**Pseudomonas putida N5-carboxyaminoimidazole ribonucleotide synthase (purK)**

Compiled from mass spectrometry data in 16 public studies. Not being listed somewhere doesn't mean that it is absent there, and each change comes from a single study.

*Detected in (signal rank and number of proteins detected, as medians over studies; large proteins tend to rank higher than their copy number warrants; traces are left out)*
cultured cells | rank 650 of 2000 (15 studies, middle half 550 to 710)

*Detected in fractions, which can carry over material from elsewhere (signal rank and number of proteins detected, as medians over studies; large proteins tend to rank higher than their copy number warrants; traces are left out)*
cultured cells, membranes | rank 720 of 2400 (1 study)

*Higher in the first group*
membrane-enriched fraction of cultured Pseudomonas putida BIRD-1 ΔaepXVW mutant cells | 2-aminoethylphosphonate as sole phosphorus source vs low phosphate | 2.2× (n=3)

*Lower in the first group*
cells of engineered Pseudomonas putida KT2440 strains | evolved strain LSM1 vs parental strain JE3692, both in high sugar mixture medium | 2.2× (n=4)
Pseudomonas putida KT2440 wild-type cells carrying plasmid pTE518 | 2 g/L isoprenol vs glucose | 1.5× (n=2)